# LOC100152135 – Histone H2B, Sus scrofa

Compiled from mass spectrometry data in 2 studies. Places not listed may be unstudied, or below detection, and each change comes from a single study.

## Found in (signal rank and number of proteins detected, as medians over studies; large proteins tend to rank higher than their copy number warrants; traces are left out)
- distal colon — rank 11 of 3200 (1 study)
- duodenum — rank 15 of 3500 (1 study)
- stomach fundus — rank 22 of 2400 (1 study)
- cecum — rank 62 of 3500 (1 study)
- stomach pylorus — rank 88 of 3000 (1 study)
- ileum — rank 92 of 3300 (1 study)
- proximal colon — rank 110 of 3500 (1 study)
- jejunum — rank 460 of 3500 (1 study)
- sperm — rank 540 of 1700 (1 study)